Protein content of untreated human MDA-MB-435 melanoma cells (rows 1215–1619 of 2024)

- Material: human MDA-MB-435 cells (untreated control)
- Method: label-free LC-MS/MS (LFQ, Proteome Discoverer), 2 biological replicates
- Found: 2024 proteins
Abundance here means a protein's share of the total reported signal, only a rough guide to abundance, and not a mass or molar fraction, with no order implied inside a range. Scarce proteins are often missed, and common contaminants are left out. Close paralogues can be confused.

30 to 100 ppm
- AASDHPPT, L-aminoadipate-semialdehyde dehydrogenase-phosphopantetheinyl transferase
- ABCE1, ATP-binding cassette sub-family E member 1
- ABHD10, Palmitoyl-protein thioesterase ABHD10, mitochondrial
- ABHD12, Lysophosphatidylserine lipase ABHD12
- ACADM, Medium-chain specific acyl-CoA dehydrogenase, mitochondrial
- ACBD5, Acyl-CoA-binding domain-containing protein 5
- ACSS1, Acetyl-coenzyme A synthetase 2-like, mitochondrial
- ACY1, Aminoacylase-1
- ADAM9, Disintegrin and metalloproteinase domain-containing protein 9
- AK4, Adenylate kinase 4, mitochondrial
- AP1M1/AP1M2, AP-1 complex subunit mu-1
- APOBEC3B, DNA dC->dU-editing enzyme APOBEC-3B
- AQR, RNA helicase aquarius
- ARL6IP1, ADP-ribosylation factor-like protein 6-interacting protein 1
- ATL2, Atlastin-2
- ATP5PB, ATP synthase peripheral stalk subunit b, mitochondrial
- ATP5PD, ATP synthase peripheral stalk subunit d, mitochondrial
- ATP6AP2, Renin receptor
- B3GAT3, Galactosylgalactosylxylosylprotein 3-beta-glucuronosyltransferase 3
- BAZ2A, Bromodomain adjacent to zinc finger domain protein 2A
- CALD1, Caldesmon
- CAPN5, Calpain-5
- CCN1, CCN family member 1
- CD74, HLA class II histocompatibility antigen gamma chain
- CDK9, Cyclin-dependent kinase 9
- CHD2, Chromodomain-helicase-DNA-binding protein 2
- CHERP, Calcium homeostasis endoplasmic reticulum protein
- CHMP1A, Charged multivesicular body protein 1a
- CKMT1A, Creatine kinase U-type, mitochondrial
- CLPB, Mitochondrial disaggregase
- CNP, 2',3'-cyclic-nucleotide 3'-phosphodiesterase
- COPG1, Coatomer subunit gamma-1
- COPS3, COP9 signalosome complex subunit 3
- CPSF2, Cleavage and polyadenylation specificity factor subunit 2
- CRTAP, Cartilage-associated protein
- CRYZ, Quinone oxidoreductase
- CSNK2A1/CSNK2A3, Casein kinase II subunit alpha
- CSNK2B, Casein kinase II subunit beta
- CUL1, Cullin-1
- CUX1, Homeobox protein cut-like 1
- DARS2, Aspartate--tRNA ligase, mitochondrial
- DCAF13, DDB1- and CUL4-associated factor 13
- DDAH1, N(G),N(G)-dimethylarginine dimethylaminohydrolase 1
- DDX6, Probable ATP-dependent RNA helicase DDX6
- DNAJA3, DnaJ homolog subfamily A member 3, mitochondrial
- DNM2/DNM1, Dynamin-2
- DOCK7, Dedicator of cytokinesis protein 7
- DPP3, Dipeptidyl peptidase 3
- DPP7, Dipeptidyl peptidase 2
- DRG1, Developmentally-regulated GTP-binding protein 1
- DST, Dystonin
- DSTN, Destrin
- DTD1, D-aminoacyl-tRNA deacylase 1
- ECPAS, Proteasome adapter and scaffold protein ECM29
- EFHD2, EF-hand domain-containing protein D2
- EIF2S2, Eukaryotic translation initiation factor 2 subunit 2
- EIF4H, Eukaryotic translation initiation factor 4H
- EMC2, ER membrane protein complex subunit 2
- EMC4, ER membrane protein complex subunit 4
- EP400, E1A-binding protein p400
- ETF1, Eukaryotic peptide chain release factor subunit 1
- ETHE1, Persulfide dioxygenase ETHE1, mitochondrial
- FAF1, FAS-associated factor 1
- FAH, Fumarylacetoacetase
- FANCD2, Fanconi anemia group D2 protein
- FAR1, Fatty acyl-CoA reductase 1
- FAU, Ubiquitin-like FUBI-ribosomal protein eS30 fusion protein
- FHL2, Four and a half LIM domains protein 2
- FKBP9, Peptidyl-prolyl cis-trans isomerase FKBP9
- GCN1, Stalled ribosome sensor GCN1
- GLB1, Beta-galactosidase
- GLIPR1, Glioma pathogenesis-related protein 1
- GNL3L, Guanine nucleotide-binding protein-like 3-like protein
- GOLGB1, Golgin subfamily B member 1
- GPS1, COP9 signalosome complex subunit 1
- GRHPR, Glyoxylate reductase/hydroxypyruvate reductase
- GSR, Glutathione reductase, mitochondrial
- GTF3C3, General transcription factor 3C polypeptide 3
- H1-1, Histone H1.1
- H1-10, Histone H1.10
- H2AZ1/H2AZ2, Histone H2A.Z
- HDGFL2, Hepatoma-derived growth factor-related protein 2
- HDHD5, Haloacid dehalogenase-like hydrolase domain-containing 5
- HEXA, Beta-hexosaminidase subunit alpha
- HGS, Hepatocyte growth factor-regulated tyrosine kinase substrate
- HLA-DQB1, HLA class II histocompatibility antigen, DQ beta 1 chain
- IBA57, Iron-sulfur cluster assembly factor IBA57, mitochondrial
- IGF2BP1, Insulin-like growth factor 2 mRNA-binding protein 1
- IGSF3, Immunoglobulin superfamily member 3
- IK, Protein Red
- IKBIP, Inhibitor of nuclear factor kappa-B kinase-interacting protein
- INCENP, Inner centromere protein
- ITGB3, Integrin beta-3
- KIFC1, Kinesin-like protein KIFC1
- KMT2A, Histone-lysine N-methyltransferase 2A
- KPNA3, Importin subunit alpha-4
- KRR1, KRR1 small subunit processome component homolog
- LASP1, LIM and SH3 domain protein 1
- LIG1, DNA ligase 1
- LIG3, DNA ligase 3
- LMAN1, Protein ERGIC-53
- LMAN2, Vesicular integral-membrane protein VIP36
- LRP1, Prolow-density lipoprotein receptor-related protein 1
- LRRC47, Leucine-rich repeat-containing protein 47
- LUC7L3, Luc7-like protein 3
- MAGT1, Dolichyl-diphosphooligosaccharide--protein glycosyltransferase subunit MAGT1
- MCAT, Malonyl-CoA-acyl carrier protein transacylase, mitochondrial
- MMUT, Methylmalonyl-CoA mutase, mitochondrial
- MORF4L2, Mortality factor 4-like protein 2
- MPDU1, Mannose-P-dolichol utilization defect 1 protein
- MRPL19, Large ribosomal subunit protein bL19m
- MRPL37, Large ribosomal subunit protein mL37
- MRPL47, Large ribosomal subunit protein uL29m
- MTA1, Metastasis-associated protein MTA1
- MTHFS, 5-formyltetrahydrofolate cyclo-ligase
- NADK2, NAD kinase 2, mitochondrial
- NAP1L1, Nucleosome assembly protein 1-like 1
- NAPA, Alpha-soluble NSF attachment protein
- NARS1, Asparagine--tRNA ligase, cytoplasmic
- NASP, Nuclear autoantigenic sperm protein
- NCAPD2, Condensin complex subunit 1
- NCBP3, Nuclear cap-binding protein subunit 3
- NDUFA10, NADH dehydrogenase [ubiquinone] 1 alpha subcomplex subunit 10, mitochondrial
- NELFE, Negative elongation factor E
- NIPSNAP2, Protein NipSnap homolog 2
- NIT2, Omega-amidase NIT2
- NLE1, Notchless protein homolog 1
- NOL11, Nucleolar protein 11
- NPLOC4, Nuclear protein localization protein 4 homolog
- NSA2, Ribosome biogenesis protein NSA2 homolog
- NSDHL, Sterol-4-alpha-carboxylate 3-dehydrogenase, decarboxylating
- NUP85, Nuclear pore complex protein Nup85
- P3H3, Prolyl 3-hydroxylase 3
- P4HA1, Prolyl 4-hydroxylase subunit alpha-1
- PCID2, PCI domain-containing protein 2
- PCK2, Phosphoenolpyruvate carboxykinase [GTP], mitochondrial
- PCYOX1, Prenylcysteine oxidase 1
- PGM2, Phosphopentomutase
- PGRMC2, Membrane-associated progesterone receptor component 2
- PHF14, PHD finger protein 14
- PHF6, PHD finger protein 6
- PIP4K2A, Phosphatidylinositol 5-phosphate 4-kinase type-2 alpha
- PLRG1, Pleiotropic regulator 1
- PLS3/PLS1, Plastin-3
- PNKD, Probable thioesterase PNKD
- PNPLA6, Patatin-like phospholipase domain-containing protein 6
- POLD1, DNA polymerase delta catalytic subunit
- POLG, DNA polymerase subunit gamma-1
- POLR1B, DNA-directed RNA polymerase I subunit RPA2
- POLR2B, DNA-directed RNA polymerase II subunit RPB2
- POLR2C, DNA-directed RNA polymerase II subunit RPB3
- PPIE, Peptidyl-prolyl cis-trans isomerase E
- PPIL1, Peptidyl-prolyl cis-trans isomerase-like 1
- PRCP, Lysosomal Pro-X carboxypeptidase
- PRDX6, Peroxiredoxin-6
- PREB, Guanine nucleotide-exchange factor SEC12
- PSMB4, Proteasome subunit beta type-4
- PSMB6, Proteasome subunit beta type-6
- PTGES2, Prostaglandin E synthase 2
- PTGFRN, Prostaglandin F2 receptor negative regulator
- PTTG1IP, Pituitary tumor-transforming gene 1 protein-interacting protein
- PWP2, Periodic tryptophan protein 2 homolog
- QDPR, Dihydropteridine reductase
- RAB10, Ras-related protein Rab-10
- RAC1/RAC3, Ras-related C3 botulinum toxin substrate 1
- RANBP3, Ran-binding protein 3
- RB1, Retinoblastoma-associated protein
- RBM19, Probable RNA-binding protein 19
- RBM22, Pre-mRNA-splicing factor RBM22
- RBM34, RNA-binding protein 34
- RBX1, E3 ubiquitin-protein ligase RBX1
- RCL1, RNA 3'-terminal phosphate cyclase-like protein
- REXO2, Oligoribonuclease, mitochondrial
- RIOX2, Ribosomal oxygenase 2
- RMDN1, Regulator of microtubule dynamics protein 1
- RNF40, E3 ubiquitin-protein ligase BRE1B
- RNPEP, Aminopeptidase B
- RPL21, Large ribosomal subunit protein eL21
- RPL9, Large ribosomal subunit protein uL6
- RPP38, Ribonuclease P protein subunit p38
- RPS12, Small ribosomal subunit protein eS12
- RPS21, Small ribosomal subunit protein eS21
- RRAS2/RRAS, Ras-related protein R-Ras2
- RRM1, Ribonucleoside-diphosphate reductase large subunit
- RRP15, RRP15-like protein
- RRP8, Ribosomal RNA-processing protein 8
- RSF1, Remodeling and spacing factor 1
- SCAMP4, Secretory carrier-associated membrane protein 4
- SCRN1, Secernin-1
- SEPHS1, Selenide, water dikinase 1
- SERPINB6, Serpin B6
- SGTA, Small glutamine-rich tetratricopeptide repeat-containing protein alpha
- SH3BP4, SH3 domain-binding protein 4
- SHMT1, Serine hydroxymethyltransferase, cytosolic
- SHPK, Sedoheptulokinase
- SLC12A9, Solute carrier family 12 member 9
- SLC25A1, Tricarboxylate transport protein, mitochondrial
- SLC27A4, Long-chain fatty acid transport protein 4
- SLC44A1, Choline transporter-like protein 1
- SMARCA2, SWI/SNF-related matrix-associated actin-dependent regulator of chromatin subfamily A member 2
- SMARCE1, SWI/SNF-related matrix-associated actin-dependent regulator of chromatin subfamily E member 1
- SMPD1, Sphingomyelin phosphodiesterase
- SNRPD3, Small nuclear ribonucleoprotein Sm D3
- SNRPF, Small nuclear ribonucleoprotein F
- SORT1, Sortilin
- SQSTM1, Sequestosome-1
- SRM, Spermidine synthase
- SSR1, Translocon-associated protein subunit alpha
- STAT1, Signal transducer and activator of transcription 1-alpha/beta
- STMN1, Stathmin
- STRAP, Serine-threonine kinase receptor-associated protein
- STT3B, Dolichyl-diphosphooligosaccharide--protein glycosyltransferase subunit STT3B
- STXBP3, Syntaxin-binding protein 3
- SUGP1, SURP and G-patch domain-containing protein 1
- SUGP2, SURP and G-patch domain-containing protein 2
- SUMF2, Inactive C-alpha-formylglycine-generating enzyme 2
- TARS2, Threonine--tRNA ligase, mitochondrial
- TBRG4, FAST kinase domain-containing protein 4
- TFIP11, Tuftelin-interacting protein 11
- THEM6, Protein THEM6
- THOC2, THO complex subunit 2
- THUMPD1, THUMP domain-containing protein 1
- TIMM8A, Mitochondrial import inner membrane translocase subunit Tim8 A
- TIMMDC1, Complex I assembly factor TIMMDC1, mitochondrial
- TM9SF3, Transmembrane 9 superfamily member 3
- TMCO1, Calcium load-activated calcium channel
- TMEM214, Transmembrane protein 214
- TMX3, Protein disulfide-isomerase TMX3
- TNC, Tenascin
- TNKS1BP1, 182 kDa tankyrase-1-binding protein
- TOE1, Target of EGR1 protein 1
- TOMM34, Mitochondrial import receptor subunit TOM34
- TP53, Cellular tumor antigen p53
- TPD52L2, Tumor protein D54
- TRABD, TraB domain-containing protein
- TTLL12, Tubulin--tyrosine ligase-like protein 12
- TWF1, Twinfilin-1
- TXNL1, Thioredoxin-like protein 1
- TXNRD1, Thioredoxin reductase 1, cytoplasmic
- UBAP2, Ubiquitin-associated protein 2
- UBE4A, Ubiquitin conjugation factor E4 A
- UBQLN1/UBQLN4, Ubiquilin-1
- UFD1, Ubiquitin recognition factor in ER-associated degradation protein 1
- UGDH, UDP-glucose 6-dehydrogenase
- UGP2, UTP--glucose-1-phosphate uridylyltransferase
- UQCRH, Cytochrome b-c1 complex subunit 6, mitochondrial
- URB1, Nucleolar pre-ribosomal-associated protein 1
- USP14, Ubiquitin carboxyl-terminal hydrolase 14
- UTP15, U3 small nucleolar RNA-associated protein 15 homolog
- UTP3, Something about silencing protein 10
- VARS2, Valine--tRNA ligase, mitochondrial
- VPS45, Vacuolar protein sorting-associated protein 45
- WDR3, WD repeat-containing protein 3
- WDR46, WD repeat-containing protein 46
- WFS1, Wolframin
- YARS1, Tyrosine--tRNA ligase, cytoplasmic
- YME1L1, ATP-dependent zinc metalloprotease YME1L1
- ZNF207, BUB3-interacting and GLEBS motif-containing protein ZNF207
- ZNF622, Cytoplasmic 60S subunit biogenesis factor ZNF622
- ZW10, Centromere/kinetochore protein zw10 homolog

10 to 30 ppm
- ABCF2, ATP-binding cassette sub-family F member 2
- ACBD3, Golgi resident protein GCP60
- ACSL5, Long-chain-fatty-acid--CoA ligase 5
- ALDH16A1, Aldehyde dehydrogenase family 16 member A1
- AMFR, E3 ubiquitin-protein ligase AMFR
- ASNS, Asparagine synthetase [glutamine-hydrolyzing]
- ASPSCR1, Tether containing UBX domain for GLUT4
- ATP2C1, Calcium-transporting ATPase type 2C member 1
- ATP6AP1, V-type proton ATPase subunit S1
- ATP6V0D1, V-type proton ATPase subunit d 1
- AUP1, Lipid droplet-regulating VLDL assembly factor AUP1
- BCKDHA, 2-oxoisovalerate dehydrogenase subunit alpha, mitochondrial
- BOD1L1, Biorientation of chromosomes in cell division protein 1-like 1
- CARM1, Histone-arginine methyltransferase CARM1
- CBX8, Chromobox protein homolog 8
- CC2D1A, Coiled-coil and C2 domain-containing protein 1A
- CCDC50, Coiled-coil domain-containing protein 50
- CELF1, CUGBP Elav-like family member 1
- CEMIP2, Cell surface hyaluronidase CEMIP2
- CHAF1B, Chromatin assembly factor 1 subunit B
- CHD1, Chromodomain-helicase-DNA-binding protein 1
- CHORDC1, Cysteine and histidine-rich domain-containing protein 1
- COG1, Conserved oligomeric Golgi complex subunit 1
- CSNK1A1, Casein kinase I isoform alpha
- CUL4A, Cullin-4A
- CYP27A1, Sterol 26-hydroxylase, mitochondrial
- DGLUCY, D-glutamate cyclase, mitochondrial
- DHX8, ATP-dependent RNA helicase DHX8
- DOCK10, Dedicator of cytokinesis protein 10
- DPM1, Dolichol-phosphate mannosyltransferase subunit 1
- EDC4, Enhancer of mRNA-decapping protein 4
- EHD2, EH domain-containing protein 2
- EIF5, Eukaryotic translation initiation factor 5
- ERCC5, DNA excision repair protein ERCC-5
- EXOSC1, Exosome complex component CSL4
- EXOSC9, Exosome complex component RRP45
- FAM98B, Protein FAM98B
- FASTKD5, FAST kinase domain-containing protein 5, mitochondrial
- FDPS, Farnesyl pyrophosphate synthase
- FN1, Fibronectin
- FNDC3A, Fibronectin type-III domain-containing protein 3A
- FNDC3B, Fibronectin type III domain-containing protein 3B
- FOXRED1, FAD-dependent oxidoreductase domain-containing protein 1
- GALNT7, N-acetylgalactosaminyltransferase 7
- GMPPA, Mannose-1-phosphate guanylyltransferase regulatory subunit alpha
- GPX1, Glutathione peroxidase 1
- GRPEL1, GrpE protein homolog 1, mitochondrial
- GTF2H2/GTF2H2C, General transcription factor IIH subunit 2
- HELLS, Lymphoid-specific helicase
- HIBADH, 3-hydroxyisobutyrate dehydrogenase, mitochondrial
- HIGD1A, HIG1 domain family member 1A, mitochondrial
- HTATIP2, Protein HTATIP2
- ILK, Scaffold protein ILK
- INTS13, Integrator complex subunit 13
- JAK1, Tyrosine-protein kinase JAK1
- KAT7, Histone acetyltransferase KAT7
- KDM1A, Lysine-specific histone demethylase 1A
- KIF2A, Kinesin-like protein KIF2A
- KYAT3, Kynurenine--oxoglutarate transaminase 3
- LANCL1, Glutathione S-transferase LANCL1
- LARS2, Leucine--tRNA ligase, mitochondrial
- MAK16, Protein MAK16 homolog
- MAN1B1, Endoplasmic reticulum mannosyl-oligosaccharide 1,2-alpha-mannosidase
- MAP7D1, MAP7 domain-containing protein 1
- MAPK3, Mitogen-activated protein kinase 3
- MET, Hepatocyte growth factor receptor
- MGME1, Mitochondrial genome maintenance exonuclease 1
- MIA3, Transport and Golgi organization protein 1 homolog
- MOGS, Mannosyl-oligosaccharide glucosidase
- MPP1, 55 kDa erythrocyte membrane protein
- MRM3, rRNA methyltransferase 3, mitochondrial
- MRPL44, Large ribosomal subunit protein mL44
- MT-CO2, Cytochrome c oxidase subunit 2
- MYO1E, Unconventional myosin-Ie
- MYO6, Unconventional myosin-VI
- NCOR1, Nuclear receptor corepressor 1
- NDUFV3, NADH dehydrogenase [ubiquinone] flavoprotein 3, mitochondrial
- NELFA, Negative elongation factor A
- NFIX, Nuclear factor 1 X-type
- NIFK, MKI67 FHA domain-interacting nucleolar phosphoprotein
- NMD3, 60S ribosomal export protein NMD3
- NOL10, Nucleolar protein 10
- NOTCH2, Neurogenic locus notch homolog protein 2
- NT5DC3, 5'-nucleotidase domain-containing protein 3
- NUP50, Nuclear pore complex protein Nup50
- PAF1, RNA polymerase II-associated factor 1 homolog
- PAFAH1B3, Platelet-activating factor acetylhydrolase IB subunit alpha1
- PAPSS1, Bifunctional 3'-phosphoadenosine 5'-phosphosulfate synthase 1
- PDF, Peptide deformylase, mitochondrial
- PFKM, ATP-dependent 6-phosphofructokinase, muscle type
- PI4KA, Phosphatidylinositol 4-kinase alpha
- PICALM, Phosphatidylinositol-binding clathrin assembly protein
- PLAA, Phospholipase A-2-activating protein
- PLD3, 5'-3' exonuclease PLD3
- POLD2, DNA polymerase delta subunit 2
- POLR2E, DNA-directed RNA polymerases I, II, and III subunit RPABC1
- PPME1, Protein phosphatase methylesterase 1
- PPP1CB, Serine/threonine-protein phosphatase PP1-beta catalytic subunit
- PPP1R7, Protein phosphatase 1 regulatory subunit 7
- PRC1, Protein regulator of cytokinesis 1
- PRPF31, U4/U6 small nuclear ribonucleoprotein Prp31
- PSMA3, Proteasome subunit alpha type-3
- PSMD14, 26S proteasome non-ATPase regulatory subunit 14
- PYGL/PYGM, Glycogen phosphorylase, liver form
- RAB21, Ras-related protein Rab-21
- RAB3GAP2, Rab3 GTPase-activating protein non-catalytic subunit
- RBBP5, Retinoblastoma-binding protein 5
- RBM12B, RNA-binding protein 12B
- RFC1, Replication factor C subunit 1
- RFC2, Replication factor C subunit 2
- RFC4, Replication factor C subunit 4
- RPL28, Large ribosomal subunit protein eL28
- RSL24D1, Probable ribosome biogenesis protein RLP24
- RUSF1, RUS family member 1
- SEC23A, Protein transport protein Sec23A
- SEPTIN10, Septin-10
- SERPINB1, Leukocyte elastase inhibitor
- SLC25A6, ADP/ATP translocase 3
- SLC4A1AP, Kanadaptin
- SLC9A7, Sodium/hydrogen exchanger 7
- SNRNP40, U5 small nuclear ribonucleoprotein 40 kDa protein
- SNX1, Sorting nexin-1
- SPOUT1, 28S rRNA (uridine-N(3))-methyltransferase
- SPTY2D1, Protein SPT2 homolog
- SRFBP1, Serum response factor-binding protein 1
- SUPV3L1, ATP-dependent RNA helicase SUPV3L1, mitochondrial
- TBL1XR1, F-box-like/WD repeat-containing protein TBL1XR1
- TFAM, Transcription factor A, mitochondrial
- TLE1/TLE4/TLE3, Transducin-like enhancer protein 1
- TMEM259, Membralin
- TOPBP1, DNA topoisomerase 2-binding protein 1
- TWF2, Twinfilin-2
- UCHL5, Ubiquitin carboxyl-terminal hydrolase isozyme L5
- UMPS, Uridine 5'-monophosphate synthase
- UNC45A, Protein unc-45 homolog A
- UTP6, U3 small nucleolar RNA-associated protein 6 homolog
- VAMP5, Vesicle-associated membrane protein 5
- WARS1, Tryptophan--tRNA ligase, cytoplasmic
- WASHC2A/WASHC2C, WASH complex subunit 2A
- XPNPEP3, Xaa-Pro aminopeptidase 3
- XPO1, Exportin-1
- YBX3, Y-box-binding protein 3
- ZMYND8, MYND-type zinc finger-containing chromatin reader ZMYND8
- ZNF512, Zinc finger protein 512
- ZNF687, Zinc finger protein 687